== LOC100280933 (Subtilisin-chymotrypsin inhibitor CI-1B), Zea mays [B6SNA6] ==

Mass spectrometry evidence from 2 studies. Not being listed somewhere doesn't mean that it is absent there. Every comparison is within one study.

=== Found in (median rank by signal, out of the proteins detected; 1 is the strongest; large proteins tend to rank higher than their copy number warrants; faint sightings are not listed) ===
  leaf: no. 41 of 1500 (1 study)
  root: no. 1700 of 5200 (1 study)

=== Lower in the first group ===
  PEG osmotic stress vs control in sensitive line [leaves of popcorn maize seedlings of the osmotic-sensitive inbred line 1877-3]: 1.8x (n=3)